Title: Biotin

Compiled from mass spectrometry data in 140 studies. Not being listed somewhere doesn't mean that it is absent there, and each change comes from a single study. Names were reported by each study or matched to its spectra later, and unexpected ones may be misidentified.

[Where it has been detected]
- blood serum (Homo sapiens)  7 studies
- feces (Homo sapiens)  7 studies
- blood serum (Mus musculus)  7 studies
- blood plasma (Homo sapiens)  6 studies
- K562 cells (Homo sapiens)  6 studies
- liver (Mus musculus)  6 studies
- urine (Homo sapiens)  5 studies
- infected red blood cells (Plasmodium falciparum with Homo sapiens)  5 studies
- left ventricle (Homo sapiens)  4 studies
- blood plasma (Mus musculus)  4 studies
- feces (Mus musculus)  4 studies
- cecal contents (Mus musculus)  3 studies
- blood plasma (Rattus norvegicus)  3 studies
- right ventricle (Homo sapiens)  2 studies
- CD8+ T cells (Mus musculus)  2 studies
- cerebrospinal fluid (Mus musculus)  2 studies
- cultured cells (Saccharomyces cerevisiae)  2 studies
- eggs (Aedes albopictus)  1 study
- whole animal (Caenorhabditis elegans)  1 study
- blood plasma (Canis lupus familiaris)  1 study
- blood plasma (Capra hircus)  1 study
- milk (Capra hircus)  1 study
- rumen liquid (Capreolus pygargus)  1 study
- rumen liquid (Cervus nippon)  1 study
- mother bulb (Corydalis yanhusuo)  1 study
- son bulb (Corydalis yanhusuo)  1 study
- larva (Danio rerio)  1 study
- liver (Danio rerio)  1 study
- whole body (Drosophila melanogaster)  1 study
- whole body (Drosophila pseudoobscura)  1 study
- whole body (Drosophila sechellia)  1 study
- whole body (Drosophila simulans)  1 study
- cultured cells (Eggerthella lenta)  1 study
- fruit (Eriobotrya japonica)  1 study
- cultured cells (Fusobacterium nucleatum)  1 study
- pancreas (Homo sapiens)  1 study
- keratinocytes (Homo sapiens)  1 study
- BeWo cells (Homo sapiens)  1 study
- OVCAR-8 cells (Homo sapiens)  1 study
- liver (Homo sapiens)  1 study
- fibroblasts (Homo sapiens)  1 study
- breast milk (Homo sapiens)  1 study
- red blood cells (Homo sapiens)  1 study
- xenograft tumor (Homo sapiens with Mus musculus)  1 study
- saliva (Homo sapiens)  1 study
- multiple myeloma cells (Homo sapiens)  1 study
- esophagus (Homo sapiens)  1 study
- BT-474 cells (Homo sapiens)  1 study
- CAL-120 cells (Homo sapiens)  1 study
- HCC1806 cells (Homo sapiens)  1 study
- Hs 578T cells (Homo sapiens)  1 study
- MCF7 cells (Homo sapiens)  1 study
- MDA-MB-231 cells (Homo sapiens)  1 study
- MDA-MB-468 cells (Homo sapiens)  1 study
- SUM159PT cells (Homo sapiens)  1 study
- A549 cells (Homo sapiens)  1 study
- MIA PaCa-2 cells (Homo sapiens)  1 study
- A-498 cells (Homo sapiens)  1 study
- UMRC-2 cells (Homo sapiens)  1 study
- UMRC-6 cells (Homo sapiens)  1 study
- right atrium (Homo sapiens)  1 study
- lymphoblastoid cell lines (Homo sapiens)  1 study
- neural progenitor cells (Homo sapiens)  1 study
- iPSC-derived neural progenitor cells (Homo sapiens)  1 study
- iPSC-derived forebrain neurons (Homo sapiens)  1 study
- glioma stem cells (Homo sapiens)  1 study
- liver (Macaca fascicularis)  1 study
- hepatic portal vein serum (Macaca fascicularis)  1 study
- bone marrow (Mus musculus)  1 study
- small intestinal content (Mus musculus)  1 study
- glioblastoma neurospheres (Mus musculus)  1 study
- placenta (Mus musculus)  1 study
- tumor interstitial fluid (Mus musculus)  1 study
- skeletal muscle (Mus musculus)  1 study
- soft tissue sarcoma (Mus musculus)  1 study
- kidney (Mus musculus)  1 study
- hematopoietic stem and progenitor cells (Mus musculus)  1 study
- intestinal epithelial cells (Mus musculus)  1 study
- urine (Mus musculus)  1 study
- colon contents (Mus musculus)  1 study
- MEL cells (Mus musculus)  1 study
- small intestine (Mus musculus)  1 study
- heart (Mus musculus)  1 study
- mid small intestine contents (Mus musculus)  1 study
- distal small intestine contents (Mus musculus)  1 study
- extensor digitorum longus muscle (Mus musculus)  1 study
- soleus muscle (Mus musculus)  1 study
- lung tumor-derived cell lines (Mus musculus)  1 study
- CD4+ T cells (Mus musculus)  1 study
- small cell lung cancer cells (Mus musculus)  1 study
- rumen fluid (Ovis aries)  1 study
- rumen liquid (Ovis aries)  1 study
- cultured cells (Plasmodium falciparum)  1 study
- amniotic fluid (Rattus norvegicus)  1 study
- hypothalamus (Rattus norvegicus)  1 study
- kidney (Rattus norvegicus)  1 study
- colon (Rattus norvegicus)  1 study
- brown adipose tissue (Rattus norvegicus)  1 study
- white adipose tissue (Rattus norvegicus)  1 study
- urine (Rattus norvegicus)  1 study
- cerebral cortex (Rattus norvegicus)  1 study
- adult female worms (Schistosoma mansoni)  1 study
- blood plasma (Tamiasciurus hudsonicus)  1 study
- cultured cells (Veillonella parvula)  1 study
- whole tadpole (Xenopus tropicalis)  1 study
- small intestine lumen (microbial community with Homo sapiens)  1 study
- stool (microbial community with Homo sapiens)  1 study
- feces (microbial community with Homo sapiens)  1 study

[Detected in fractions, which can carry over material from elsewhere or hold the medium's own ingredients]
- culture medium (Mus musculus)  3 studies
- cultured cells, culture medium (Acutalibacter muris)  1 study
- cultured cells, culture medium (Akkermansia muciniphila)  1 study
- cultured cells, culture medium (Bacteroides caecimuris)  1 study
- cultured cells, culture medium (Bifidobacterium animalis)  1 study
- cultured cells, culture medium (Blautia coccoides)  1 study
- cultured cells, culture medium (Clostridium innocuum)  1 study
- cultured cells, culture medium (Eggerthella lenta)  1 study
- cultured cells, culture medium (Enterocloster clostridioformis)  1 study
- cultured cells, culture medium (Enterococcus faecalis)  1 study
- cultured cells, culture medium (Flavonifractor plautii)  1 study
- BeWo cells, culture medium (Homo sapiens)  1 study
- HT-29 cells, culture medium (Homo sapiens)  1 study
- Caco-2 cells, culture medium (Homo sapiens)  1 study
- cardiac fibroblasts, culture medium (Homo sapiens)  1 study
- BT-474 cells, culture medium (Homo sapiens)  1 study
- culture medium (Homo sapiens)  1 study
- CAR-T cells, culture medium (Homo sapiens)  1 study
- lymphoblastoid cell lines, culture medium (Homo sapiens)  1 study
- neural progenitor cells, culture medium (Homo sapiens)  1 study
- cultured cells, culture medium (Limosilactobacillus reuteri)  1 study
- cultured cells, culture medium (Muribaculum intestinale)  1 study
- cultured cells, culture medium (Turicimonas muris)  1 study
- cultured cells, culture medium (Veillonella parvula)  1 study
- reactor water, culture medium (microbial community)  1 study

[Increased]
- 0.40% MgSO4 vs 0.01% MgSO4 — biofilms of Escherichia coli grown for 72 h in CFA medium — 2.3-fold (n=5)
- 0.50% MgSO4 vs 0.01% MgSO4 — biofilms of Escherichia coli grown for 72 h in CFA medium — 1.8-fold (n=5)
- septic shock vs ambulatory controls — plasma from adult humans — 1.8-fold (n=19)
- chronic 1% CCl4 vs olive oil control — serum of adult mice — 1.6-fold (n=6)
- chronic 5% CCl4 vs olive oil control — serum of adult mice — 2.2-fold (n=6)
- 100 µM C75 vs vehicle control (24 h) — human BT-474 breast cancer cells — 2-fold (n=3)
- 100 µM C75 vs vehicle control — human BT-474 breast cancer cells — 2-fold (n=3)
- simplified microbiota colonization vs germ-free — cecum content of 12-week-old mice — 6.2-fold (n=8)
- SPF microbiota colonization vs germ-free — cecum content of 12-week-old mice — 6.6-fold (n=7)
- amoxicillin vs vehicle — luminal contents of the cecum of C57BL/6 mice — 4.1-fold (n=6)
- embryonic (E14.5) CSF vs adult male CSF, both fresh — fresh cerebrospinal fluid of CD-1 mice vs fresh cerebrospinal fluid of adult CD-1 mice — 2.7-fold (n=4)
- amoxicillin vs vehicle — luminal contents of the colon of C57BL/6 mice — 3.5-fold (n=5)
- Noxa knockdown vs control lentivirus — human cultured cells stably transduced with lentivirus — 1.8-fold (n=3)
- 12 days vs 0 days after inoculation — spent medium from axenic Phaeodactylum tricornutum cultures — 6.2-fold (n=4)
- 48 h vs 6 h of growth in CHG-R medium — anaerobic liquid cultures of Eggerthella lenta (cells and medium) — 1.6-fold (n=3)
- Altered Schaedler flora colonization vs germ-free — feces of adult male C57BL/6 mice — 3.3-fold (n=6)
- specific pathogen free microbiota vs germ-free — feces of adult male C57BL/6 mice — 4.9-fold (n=6)
- P. falciparum-infected vs uninfected red blood cells, both untreated — magnetically purified Plasmodium falciparum 3D7 trophozoite-infected human red blood cells vs uninfected human red blood cells — 2.7-fold (n=3, technical repeats)
- Dars2 knockout vs control, both Dars2 fl/fl mice given tamoxifen — intestinal epithelial cells from the proximal small intestine of adult Dars2 fl/fl mice — 2-fold (n=8)
- CID661578 (10 µM, 24 h) vs DMSO — whole 5 dpf zebrafish larvae (pools of 10) — 1.8-fold (n=6)
- ischemic cardiomyopathy vs donor, males — left ventricular myocardium of human hearts — 5.2-fold (n=7)
- dilated cardiomyopathy vs donor, males — left ventricular myocardium of human hearts — 3.7-fold (n=7)
- ischaemic cardiomyopathy with diabetes vs healthy donors — left ventricular myocardium of adult humans — 2-fold (n=14)
- ischaemic cardiomyopathy without diabetes vs healthy donors — left ventricular myocardium of adult humans — 2.3-fold (n=16)
- non-ischaemic cardiomyopathy without diabetes vs healthy donors — left ventricular myocardium of adult humans — 2.2-fold (n=18)
- malnourished diet vs control isocaloric diet — small intestinal fecal contents from female C57BL/6 mice — 1.9-fold (n=4)
- ASCL1-high neuroendocrine floaters vs ASCL1-low non-neuroendocrine stickers — small cell lung cancer cells derived from Rb1/Trp53 floxed (RP) mouse tumours — 2.6-fold (n=10)
- maturity period vs expansion period — son bulbs of field-grown Corydalis yanhusuo — 2.6-fold (n=3)

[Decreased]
- DEHP (100 mg/kg/day, 5 days) vs corn oil vehicle — amniotic fluid of pregnant rats — 1.9-fold (n=5)
- 2 h after mixed meal vs fasting, first eating-schedule group — plasma of healthy adults in a crossover eating-schedule trial — 2.4-fold (n=14)
- 4 h after mixed meal vs fasting, first eating-schedule group — plasma of healthy adults in a crossover eating-schedule trial — 2.5-fold (n=14)
- 2 h after mixed meal vs fasting, second eating-schedule group — plasma of healthy adults in a crossover eating-schedule trial — 1.7-fold (n=15)
- 4 h after mixed meal vs fasting, second eating-schedule group — plasma of healthy adults in a crossover eating-schedule trial — 2.3-fold (n=15)
- acute 1% CCl4 (single dose) vs olive oil control — serum of adult mice — 2.4-fold (n=6)
- acute 5% CCl4 (single dose) vs olive oil control — serum of adult mice — 3.2-fold (n=6)
- 5 mM dimethylmalonate vs untreated — human BT-474 breast cancer cells — 1.6-fold (n=3)
- 10 mM dimethylmalonate vs untreated — human BT-474 breast cancer cells — 1.7-fold (n=3)
- 20 mM dimethylmalonate vs untreated — human BT-474 breast cancer cells — 1.6-fold (n=3)
- 40 uM Fasnall vs untreated — human BT-474 breast cancer cells (intracellular metabolites) — 1.7-fold (n=3)
- Clostridium innocuum culture vs uninoculated medium — culture supernatant of Clostridium innocuum grown anaerobically in modified BHI broth vs uninoculated modified BHI broth processed like culture supernatants — 1.7-fold (n=4)
- Bacteroides caecimuris culture vs uninoculated medium — culture supernatant of Bacteroides caecimuris grown anaerobically in modified BHI broth vs uninoculated modified BHI broth processed like culture supernatants — 1.8-fold (n=4)
- Enterococcus faecalis culture vs uninoculated medium — culture supernatant of Enterococcus faecalis grown anaerobically in modified BHI broth vs uninoculated modified BHI broth processed like culture supernatants — 1.8-fold (n=4)
- 15 h methionine removal vs 0 h (methionine-supplemented) — met6 knockout Saccharomyces cerevisiae CEN.PK cells — 6.3-fold (n=3)
- high-cellulose purified diet with 8% inulin vs low-fiber purified diet, both with anti-PD-1 — feces of female C57BL/6J mice bearing subcutaneous tumors — 5.3-fold (n=6)
- 5 days low serum vs standard culture, patient fibroblasts — cultured human fibroblasts from patients — 2.6-fold (n=7)
- 5 days low serum vs standard culture, control fibroblasts — cultured human fibroblasts from patients — 4.3-fold (n=7)
- atovaquone (10x IC50, 2.5 h) vs untreated — MACS-purified trophozoite-stage Plasmodium falciparum-infected red blood cells from culture — 3.5-fold (n=3)
- CK-2-68 (10x IC50, 2.5 h) vs untreated — MACS-purified trophozoite-stage Plasmodium falciparum-infected red blood cells from culture — 1.9-fold (n=3)
- chronic 10% CCl4 vs olive oil control — liver of mice — 2.2-fold (n=6)
- acute 5% CCl4 vs olive oil control — liver of mice — 1.9-fold (n=6)
- high-fat diet vs normal chow diet — liver of adult male and female C57BL/6J mice — 2.6-fold (n=39)
- last week before death vs more than 12 weeks before death — urine of patients with lung cancer — 2.4-fold (n=26)
- cholelithiasis with Liver Qi Stagnation syndrome vs healthy — urine of adults with cholelithiasis vs urine of adults — 1.7-fold (n=30)
- human IMPDH2 S160del overexpression vs uninjected — whole stage 41 Xenopus tropicalis tadpoles — 1.6-fold (n=5)
- human IMPDH2 S160del vs wild-type human IMPDH2 overexpression — whole stage 41 Xenopus tropicalis tadpoles — 1.6-fold (n=5)

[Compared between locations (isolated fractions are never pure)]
- son bulb vs mother bulb, expansion period — Corydalis yanhusuo — 3.3-fold lower (n=3)